# I79_011363 – High mobility group protein B2, Cricetulus griseus [G3HKY0]

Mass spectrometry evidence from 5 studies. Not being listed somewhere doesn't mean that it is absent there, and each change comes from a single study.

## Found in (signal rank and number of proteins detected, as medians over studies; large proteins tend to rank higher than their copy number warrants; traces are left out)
CHO-K1 cells: rank 790 of 3700 (4 studies, 110 to 1400)
CHO-K1GS cells: rank 900 of 4700 (1 study)

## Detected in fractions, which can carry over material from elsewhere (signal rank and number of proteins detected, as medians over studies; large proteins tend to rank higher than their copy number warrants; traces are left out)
CHO-K1 cells, extracellular vesicles: rank 67 of 280 (1 study)
CHO cells, subcellular fractions pooled: rank 560 of 4600 (1 study)

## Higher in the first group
Chinese hamster ovary CHO-K1 cells | ArtB subunit (7.25 µg/ml, 4 h) vs buffer | 1.7-fold (n=4)

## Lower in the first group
CHO-K1 suspension cells from bioreactor cultures | late death phase vs logarithmic phase | 6.8-fold (n=2)

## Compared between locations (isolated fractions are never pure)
Cricetulus griseus CHO-K1 cells | small extracellular vesicles vs microvesicles, logarithmic phase | quantified only in EV log phase (n=2)
Cricetulus griseus CHO-K1 cells | small extracellular vesicles vs microvesicles, late death phase | 4.5-fold higher (n=2)